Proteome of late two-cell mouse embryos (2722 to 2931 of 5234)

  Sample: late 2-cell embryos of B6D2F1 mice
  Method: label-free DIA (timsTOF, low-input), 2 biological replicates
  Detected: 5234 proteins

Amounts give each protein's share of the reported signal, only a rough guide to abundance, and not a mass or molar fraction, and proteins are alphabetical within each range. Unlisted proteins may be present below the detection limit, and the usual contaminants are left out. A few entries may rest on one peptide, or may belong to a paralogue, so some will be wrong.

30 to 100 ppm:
  Acin1 – Apoptotic chromatin condensation inducer in the nucleus [Q9JIX8]
  Aebp2 – Zinc finger protein AEBP2 [Q9Z248]
  Ago3 – Protein argonaute-3 [Q8CJF9]
  Ahcyl1 – S-adenosylhomocysteine hydrolase-like protein 1 [Q80SW1]
  Aida – Axin interactor, dorsalization-associated protein [Q8C4Q6]
  Akap8 – A-kinase anchor protein 8 [Q9DBR0]
  Ankle2 – Ankyrin repeat and LEM domain-containing protein 2 [Q6P1H6]
  Ap1s1 – AP-1 complex subunit sigma-1A [P61967]
  Arpc1a – Actin-related protein 2/3 complex subunit 1A [Q9R0Q6]
  Atp1a4 – Sodium/potassium-transporting ATPase subunit alpha-4 [Q9WV27]
  Atp5pf – ATP synthase peripheral stalk subunit F6, mitochondrial [P97450]
  Aven – Cell death regulator Aven [Q9D9K3]
  Bcl7c – B-cell CLL/lymphoma 7 protein family member C [O08664]
  Bles03 – UPF0696 protein C11orf68 homolog [Q8VD62]
  C4b – Complement C4-B [P01029]
  Ccdc47 – PAT complex subunit CCDC47 [Q9D024]
  Cd36 – Platelet glycoprotein 4 [Q08857]
  Cdip1 – Cell death-inducing p53-target protein 1 [Q9DB75]
  Cog8 – Conserved oligomeric Golgi complex subunit 8 [Q9JJA2]
  Cryz – Quinone oxidoreductase [P47199]
  Dctd – Deoxycytidylate deaminase [Q8K2D6]
  Dennd4c – DENN domain-containing protein 4C [A6H8H2]
  Dusp14 – Dual specificity protein phosphatase 14 [Q9JLY7]
  Eipr1 – EARP and GARP complex-interacting protein 1 [Q8K0G5]
  Eloa – Elongin-A [Q8CB77]
  Enpp5 – Ectonucleotide pyrophosphatase/phosphodiesterase family member 5 [Q9EQG7]
  Ergic2 – Endoplasmic reticulum-Golgi intermediate compartment protein 2 [Q9CR89]
  Exosc6 – Exosome complex component MTR3 [Q8BTW3]
  Faf2 – FAS-associated factor 2 [Q3TDN2]
  Fam136a – Protein FAM136A [Q9CR98]
  Fam241b – Protein FAM241B [Q9D882]
  Far1 – Fatty acyl-CoA reductase 1 [Q922J9]
  Fbp2 – Fructose-1,6-bisphosphatase isozyme 2 [P70695]
  Fbxl19 – F-box/LRR-repeat protein 19 [Q6PB97]
  Fbxo15 – F-box only protein 15 [Q9QZN0]
  Get4 – Golgi to ER traffic protein 4 homolog [Q9D1H7]
  Git1 – ARF GTPase-activating protein GIT1 [Q68FF6]
  Gnb1 – Guanine nucleotide-binding protein G(I)/G(S)/G(T) subunit beta-1 [P62874]
  Gpat2 – Glycerol-3-phosphate acyltransferase 2, mitochondrial [Q14DK4]
  Guk1 – Guanylate kinase [Q64520]
  Hacd2 – Very-long-chain (3R)-3-hydroxyacyl-CoA dehydratase 2 [Q9D3B1]
  Heatr6 – HEAT repeat-containing protein 6 [Q6P1G0]
  Hnrnpl – Heterogeneous nuclear ribonucleoprotein L [Q8R081]
  Iqsec1 – IQ motif and SEC7 domain-containing protein 1 [Q8R0S2]
  Jmjd6 – Bifunctional arginine demethylase and lysyl-hydroxylase JMJD6 [Q9ERI5]
  Kiaa2013 – Uncharacterized protein KIAA2013 [Q91X21]
  Kif18b – Kinesin-like protein KIF18B [Q6PFD6]
  Lgalsl2 – Galectin-like protein 2 [Q7TPX9]
  Lin7c – Protein lin-7 homolog C [O88952]
  Lmnb2 – Lamin-B2 [P21619]
  Madd – MAP kinase-activating death domain protein [Q80U28]
  Mapk8ip3 – C-Jun-amino-terminal kinase-interacting protein 3 [Q9ESN9]
  Mctp2 – Multiple C2 and transmembrane domain-containing protein 2 [Q5RJH2]
  Mcu – Calcium uniporter protein, mitochondrial [Q3UMR5]
  Mfsd1 – Lysosomal dipeptide transporter MFSD1 [Q9DC37]
  Mia3 – Transport and Golgi organization protein 1 homolog [Q8BI84]
  Mocs2 – Molybdopterin synthase catalytic subunit [Q9Z223]
  Mrpl13 – Large ribosomal subunit protein uL13m [Q9D1P0]
  Mta2 – Metastasis-associated protein MTA2 [Q9R190]
  Nle1 – Notchless protein homolog 1 [Q8VEJ4]
  Nlrp9c – NACHT, LRR and PYD domains-containing protein 9C [Q66X01]
  Nqo2 – Ribosyldihydronicotinamide dehydrogenase [quinone] [Q9JI75]
  Nup160 – Nuclear pore complex protein Nup160 [Q9Z0W3]
  Odr4 – Protein odr-4 homolog [Q4PJX1]
  Osbpl10 – Oxysterol-binding protein-related protein 10 [S4R1M9]
  Osgep – tRNA N6-adenosine threonylcarbamoyltransferase [Q8BWU5]
  Paat – ATPase PAAT [Q9D2Q3]
  Pcyt2 – Ethanolamine-phosphate cytidylyltransferase [Q922E4]
  Pdha2 – Pyruvate dehydrogenase E1 component subunit alpha, testis-specific form, mitochondrial [P35487]
  Pex3 – Peroxisomal biogenesis factor 3 [Q9QXY9]
  Pofut1 – GDP-fucose protein O-fucosyltransferase 1 [Q91ZW2]
  Prpf3 – U4/U6 small nuclear ribonucleoprotein Prp3 [Q922U1]
  Prxl2b – Prostamide/prostaglandin F synthase [Q9DB60]
  Psat1 – Phosphoserine aminotransferase [Q99K85]
  Ptk2 – Focal adhesion kinase 1 [P34152]
  Rab3a – Ras-related protein Rab-3A [P63011]
  Raf1 – RAF proto-oncogene serine/threonine-protein kinase [Q99N57]
  Ranbp17 – Ran-binding protein 17 [Q99NF8]
  Reep6 – Receptor expression-enhancing protein 6 [Q9JM62]
  Rfc1 – Replication factor C subunit 1 [P35601]
  Rheb – GTP-binding protein Rheb [Q921J2]
  Rmc1 – Regulator of MON1-CCZ1 complex [Q8VC42]
  Rpl30 – Large ribosomal subunit protein eL30 [P62889]
  Scarb1 – Scavenger receptor class B member 1 [Q61009]
  Scyl3 – Protein-associating with the carboxyl-terminal domain of ezrin [Q9DBQ7]
  Sh3bgrl2 – SH3 domain-binding glutamic acid-rich-like protein 2 [Q8BG73]
  Shb – SH2 domain-containing adapter protein B [Q6PD21]
  Shmt1 – Serine hydroxymethyltransferase, cytosolic [P50431]
  Slc25a25 – Mitochondrial adenyl nucleotide antiporter SLC25A25 [A2ASZ8]
  Spag9 – C-Jun-amino-terminal kinase-interacting protein 4 [Q58A65]
  Spc25 – Kinetochore protein Spc25 [Q3UA16]
  Srrt – Serrate RNA effector molecule homolog [Q99MR6]
  Tdrd1 – Tudor domain-containing protein 1 [Q99MV1]
  Tdrd7 – Tudor domain-containing protein 7 [Q8K1H1]
  Timmdc1 – Complex I assembly factor TIMMDC1, mitochondrial [Q8BUY5]
  Tmem167a – Protein kish-A [Q9CR64]
  Tmem30a – Cell cycle control protein 50A [Q8VEK0]
  Tmem97 – Sigma intracellular receptor 2 [Q8VD00]
  Tnfaip8 – Tumor necrosis factor alpha-induced protein 8 [Q921Z5]
  Tor1aip1 – Torsin-1A-interacting protein 1 [Q921T2]
  Ttc39a – Tetratricopeptide repeat protein 39A [A2ACP1]
  U2af1 – Splicing factor U2AF 35 kDa subunit [Q9D883]
  Ube4a – Ubiquitin conjugation factor E4 A [E9Q735]
  Ublcp1 – Ubiquitin-like domain-containing CTD phosphatase 1 [Q8BGR9]
  Ubxn7 – UBX domain-containing protein 7 [Q6P5G6]
  Unc119b – Protein unc-119 homolog B [Q8C4B4]
  Usp39 – Ubiquitin carboxyl-terminal hydrolase 39 [Q3TIX9]
  Usp4 – Ubiquitin carboxyl-terminal hydrolase 4 [P35123]
  Vps53 – Vacuolar protein sorting-associated protein 53 homolog [Q8CCB4]
  Wee2 – Wee1-like protein kinase 2 [Q66JT0]
  Xpo4 – Exportin-4 [Q9ESJ0]
  Yars2 – Tyrosine--tRNA ligase, mitochondrial [Q8BYL4]
  Zfyve1 – Zinc finger FYVE domain-containing protein 1 [Q810J8]
  Zswim3 – Zinc finger SWIM domain-containing protein 3 [Q8CFL8]

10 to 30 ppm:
  Adck1 – AarF domain-containing protein kinase 1 [Q9D0L4]
  Ankrd27 – Ankyrin repeat domain-containing protein 27 [Q3UMR0]
  Aqr – RNA helicase aquarius [Q8CFQ3]
  Arfgap2 – ADP-ribosylation factor GTPase-activating protein 2 [Q99K28]
  Atg12 – Ubiquitin-like protein ATG12 [Q9CQY1]
  Atg14 – Beclin 1-associated autophagy-related key regulator [Q8CDJ3]
  Cers2 – Ceramide synthase 2 [Q924Z4]
  Chd7/Chd9 – Chromodomain-helicase-DNA-binding protein 7 [A2AJK6]
  Chtop – Chromatin target of PRMT1 protein [Q9CY57]
  Cirbp – Cold-inducible RNA-binding protein [P60824]
  Clasp2 – CLIP-associating protein 2 [Q8BRT1]
  Clcn7 – H(+)/Cl(-) exchange transporter 7 [O70496]
  Clns1a – Methylosome subunit pICln [Q61189]
  Clptm1l – Lipid scramblase CLPTM1L [Q8BXA5]
  Clvs2 – Clavesin-2 [Q8BG92]
  Cnih4 – Protein cornichon homolog 4 [Q9CX13]
  Cox5a – Cytochrome c oxidase subunit 5A, mitochondrial [P12787]
  Crnkl1 – Crooked neck-like protein 1 [P63154]
  Cttn – Src substrate cortactin [Q60598]
  Cyb5r1 – NADH-cytochrome b5 reductase 1 [Q9DB73]
  Ddx11 – ATP-dependent DNA helicase DDX11 [Q6AXC6]
  Dgat1 – Diacylglycerol O-acyltransferase 1 [Q9Z2A7]
  Dis3l2 – DIS3-like exonuclease 2 [Q8CI75]
  Dnajc11 – DnaJ homolog subfamily C member 11 [Q5U458]
  Dnajc5 – DnaJ homolog subfamily C member 5 [P60904]
  Dppa4 – Developmental pluripotency-associated protein 4 [Q8CCG4]
  Elmo1 – Engulfment and cell motility protein 1 [Q8BPU7]
  Fam117b – Protein FAM117B [Q3U3E2]
  Fam13c – Protein FAM13C [Q9DBR2]
  Gapdhs – Glyceraldehyde-3-phosphate dehydrogenase, testis-specific [Q64467]
  Gch1 – GTP cyclohydrolase 1 [Q05915]
  Gga2 – ADP-ribosylation factor-binding protein GGA2 [Q6P5E6]
  Gng12 – Guanine nucleotide-binding protein G(I)/G(S)/G(O) subunit gamma-12 [Q9DAS9]
  Golph3 – Golgi phosphoprotein 3 [Q9CRA5]
  Gosr1 – Golgi SNAP receptor complex member 1 [O88630]
  Gtf2a1 – Transcription initiation factor IIA subunit 1 [Q99PM3]
  Gulo – L-gulonolactone oxidase [P58710]
  H1-0 – Histone H1.0 [P10922]
  Hells – Lymphocyte-specific helicase [Q60848]
  Herc2 – E3 ubiquitin-protein ligase HERC2 [Q4U2R1]
  Hgh1 – Protein HGH1 homolog [Q8C3I8]
  Hic2 – Hypermethylated in cancer 2 protein [Q9JLZ6]
  Hif1a – Hypoxia-inducible factor 1-alpha [Q61221]
  Hps5 – BLOC-2 complex member HPS5 [P59438]
  Ifit1 – Antiviral innate immune response effector IFIT1 [Q64282]
  Kct2 – Keratinocyte-associated transmembrane protein 2 [Q8K201]
  Lipt2 – Octanoyl-[acyl-carrier-protein]:protein N-octanoyltransferase LIPT2, mitochondrial [Q9D009]
  Lsm8 – U6 snRNA-associated Sm-like protein LSm8 [Q6ZWM4]
  Mad2l1bp – MAD2L1-binding protein [Q9DCX1]
  Mccc1 – Methylcrotonoyl-CoA carboxylase subunit alpha, mitochondrial [Q99MR8]
  Metap1d – Methionine aminopeptidase 1D, mitochondrial [Q9CPW9]
  Mfn1 – Mitofusin-1 [Q811U4]
  Mgp – Matrix Gla protein [P19788]
  Mib1 – E3 ubiquitin-protein ligase MIB1 [Q80SY4]
  Mid1 – E3 ubiquitin-protein ligase Midline-1 [O70583]
  Mkrn2 – E3 ubiquitin-protein ligase makorin-2 [Q9ERV1]
  Mrpl17 – Large ribosomal subunit protein bL17m [Q9D8P4]
  Naa25 – N-alpha-acetyltransferase 25, NatB auxiliary subunit [Q8BWZ3]
  Ndufaf2 – NADH dehydrogenase [ubiquinone] 1 alpha subcomplex assembly factor 2 [Q59J78]
  Ndufaf6 – NADH dehydrogenase (ubiquinone) complex I, assembly factor 6 [A2AIL4]
  Nme1 – Nucleoside diphosphate kinase A [P15532]
  Obi1 – ORC ubiquitin ligase 1 [Q8K2Y0]
  Odf2 – Outer dense fiber protein 2 [A3KGV1]
  Olah – S-acyl fatty acid synthase thioesterase, medium chain [Q8R197]
  Oxa1l – Mitochondrial inner membrane protein OXA1L [Q8BGA9]
  P04946 – Ig kappa chain V-V region NQ5-89.4
  Pak4 – Serine/threonine-protein kinase PAK 4 [Q8BTW9]
  Pdlim5 – PDZ and LIM domain protein 5 [Q8CI51]
  Pigu – GPI-anchor transamidase component PIGU [Q8K358]
  Pik3cb – Phosphatidylinositol 4,5-bisphosphate 3-kinase catalytic subunit beta isoform [Q8BTI9]
  Ppm1g – Protein phosphatase 1G [Q61074]
  Ptges2 – Prostaglandin E synthase 2 [Q8BWM0]
  Pygl – Glycogen phosphorylase, liver form [Q9ET01]
  Rbm15 – RNA-binding protein 15 [Q0VBL3]
  Rnf20 – E3 ubiquitin-protein ligase BRE1A [Q5DTM8]
  Selenok – Selenoprotein K [Q9JLJ1]
  Slc26a6 – Solute carrier family 26 member 6 [Q8CIW6]
  Snx4 – Sorting nexin-4 [Q91YJ2]
  Stim1 – Stromal interaction molecule 1 [P70302]
  Stx18 – Syntaxin-18 [Q8VDS8]
  Stx2 – Syntaxin-2 [Q00262]
  Supt5h – Transcription elongation factor SPT5 [O55201]
  Syne2 – Nesprin-2 [Q6ZWQ0]
  Tcf20 – Transcription factor 20 [Q9EPQ8]
  Tktl2 – Transketolase-like protein 2 [Q9D4D4]
  Top1 – DNA topoisomerase 1 [Q04750]
  Trim32 – E3 ubiquitin-protein ligase TRIM32 [Q8CH72]
  Ttpal – Alpha-tocopherol transfer protein-like [Q9D3D0]
  Txndc17 – Thioredoxin domain-containing protein 17 [Q9CQM5]
  Ugdh – UDP-glucose 6-dehydrogenase [O70475]
  Vps50 – Syndetin [Q8CI71]
  Vti1a – Vesicle transport through interaction with t-SNAREs homolog 1A [O89116]
  Zbtb8os – Protein archease [Q505B7]
  Zc3h15 – Zinc finger CCCH domain-containing protein 15 [Q3TIV5]
  Zdhhc20 – Palmitoyltransferase ZDHHC20 [Q5Y5T1]
  Zmat2 – Zinc finger matrin-type protein 2 [Q9CPW7]